# Rattus norvegicus Src substrate cortactin (Cttn)

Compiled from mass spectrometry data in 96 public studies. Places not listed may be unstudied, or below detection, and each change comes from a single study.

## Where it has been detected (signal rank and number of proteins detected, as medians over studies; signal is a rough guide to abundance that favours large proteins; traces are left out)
INS-1 cells  rank 180 of 5000 (1 study)
visual cortex  rank 150 of 1900 (1 study)
lateral septum  rank 220 of 3800 (1 study)
PC12 cells  rank 270 of 3600 (3 studies, 240 to 1100)
hippocampus  rank 360 of 4200 (10 studies, middle half 240 to 790)
cortical neurons  rank 330 of 3300 (2 studies, 290 to 380)
INS-1E cells  rank 490 of 6300 (2 studies, 300 to 670)
glomerulus  rank 500 of 6200 (1 study)
heart primordium  rank 540 of 7200 (1 study)
atrial cardiomyocytes  rank 460 of 4400 (1 study)
nucleus accumbens  rank 540 of 5900 (2 studies, 300 to 770)
cultured neuronal cells  rank 560 of 6300 (1 study)
primitive heart tube  rank 650 of 7100 (1 study)
medial prefrontal cortex  rank 530 of 4500 (1 study)
lung  rank 590 of 5100 (3 studies, 410 to 720)
neurointermediate lobe of pituitary  rank 720 of 7400 (2 studies, 700 to 730)
medial amygdala  rank 580 of 4500 (1 study)
frontal cortex  rank 660 of 5800 (2 studies, 420 to 900)
cerebellum molecular layer  rank 660 of 5100 (1 study)
cardiomyocytes  rank 600 of 4000 (3 studies, 360 to 1200)
neocortex  rank 550 of 3300 (1 study)
bone marrow mesenchymal stromal cells  rank 840 of 7300 (1 study)
brain  rank 540 of 3000 (8 studies, middle half 470 to 620)
INS-1 832/13 cells  rank 560 of 3200 (1 study)
cerebellar white matter  rank 730 of 4900 (1 study)
kidney  rank 680 of 4000 (6 studies, 510 to 1200)
spleen  rank 550 of 2600 (1 study)
RCS cells  rank 640 of 3400 (1 study)
oligodendrocyte precursor cells  rank 660 of 3400 (1 study)
kidney tubules  rank 870 of 5900 (1 study)
liver microtissues  rank 340 of 880 (1 study)
cardiac fibroblasts  rank 610 of 2800 (1 study)
cardiomyocyte-neuron co-culture  rank 590 of 2500 (1 study)
testis  rank 680 of 3000 (4 studies, 560 to 930)
submandibular gland  rank 880 of 4700 (1 study)
astrocytes  rank 920 of 3700 (1 study)
liver  rank 920 of 3300 (12 studies, middle half 830 to 1200)
heart  rank 930 of 3200 (10 studies, middle half 510 to 1400)
trigeminal ganglion  rank 1200 of 4800 (1 study)
right atrium  rank 1300 of 5700 (1 study)
C6 cells  rank 650 of 1300 (1 study)
heart left ventricle  rank 1000 of 3300 (4 studies, 970 to 1400)
cerebral cortex  rank 1200 of 3900 (1 study)
R28 cells  rank 1200 of 4200 (1 study)
bronchoalveolar lavage fluid  rank 620 of 1100 (1 study)
left atrium  rank 1400 of 5600 (1 study)
left ventricle  rank 1400 of 5400 (1 study)
right ventricle  rank 1400 of 5300 (1 study)
skeletal muscle  rank 1000 of 2600 (2 studies, 980 to 1100)
spinal cord  rank 1500 of 5500 (4 studies, 960 to 1900)
ependymal cells  rank 740 of 1100 (1 study)
ovary  rank 1100 of 2400 (1 study)
colon  rank 1100 of 1800 (1 study)
heart ventricle  rank 1300 of 2100 (1 study)
NR8383 cells  rank 2200 of 6000 (1 study)
thymus  rank 1700 of 3800 (1 study)
urine  rank 1300 of 1900 (1 study)

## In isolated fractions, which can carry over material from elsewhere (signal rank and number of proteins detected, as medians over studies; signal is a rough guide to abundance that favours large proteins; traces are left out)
hippocampus, synaptoneurosomes  rank 230 of 3800 (1 study)
INS-1E cells, cytoplasm  rank 420 of 6800 (1 study)
INS-1E cells, nucleus  rank 510 of 9300 (1 study)
frontal cortex, synaptosomes  rank 440 of 6700 (1 study)
right ventricle, mitochondria  rank 340 of 2500 (1 study)
cardiomyocytes, membranes and myofilaments  rank 400 of 1500 (1 study)
L6 myoblasts, membranes  rank 1500 of 6200 (1 study)

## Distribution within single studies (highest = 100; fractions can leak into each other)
brain 100, kidney 80, lung 73, liver 61, down to skeletal muscle 17
lung 100, kidney 80, testis 60, skeletal muscle 44
fractions of INS-1E cells: cytoplasm 100, nucleus 92, whole 42, membranes 4

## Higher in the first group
7-day myotubes vs undifferentiated myoblasts — membrane-enriched fraction of rat L6 myoblast cell line differentiated into myotubes — 1.4x (n=3)

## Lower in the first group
morphine (10 mg/kg daily, 10 days) vs saline control — liver microsomal fraction of adult male Wistar rats — 2x (n=3)

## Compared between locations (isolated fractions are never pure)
brain vs liver — Rattus norvegicus — 1.8x higher (n=3)
C6 glioma cells vs astrocytes — Rattus norvegicus — 1.5x lower (n=11)
cardiac fibroblasts vs cardiomyocytes — Rattus norvegicus — 2.6x higher (n=3)
defect callus with scaffold vs contralateral bone, non-diabetic rats, 21 days — femoral bone tissue of rats — 1.5x higher (n=4)
defect callus with scaffold vs contralateral bone, diabetic rats, 21 days — femoral bone tissue of rats — 1.8x higher (n=4)
cytoplasm vs total lysate — Rattus norvegicus INS-1E cells — 1.8x higher (n=3)
membrane fraction vs total lysate — Rattus norvegicus INS-1E cells — 13x lower (n=3)
nucleus vs total lysate — Rattus norvegicus INS-1E cells — 2.1x higher (n=3)
tubules vs glomeruli, after ex vivo perifusion — Rattus norvegicus — 1.9x lower (n=3)
leg muscle vs kidney — Rattus norvegicus — 1.6x lower (n=4)

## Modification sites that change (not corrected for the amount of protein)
S370 phosphorylation (Q66HL2): hyperosmotic stress vs untreated — differentiated rat L6 myotubes — 12x lower (n=3)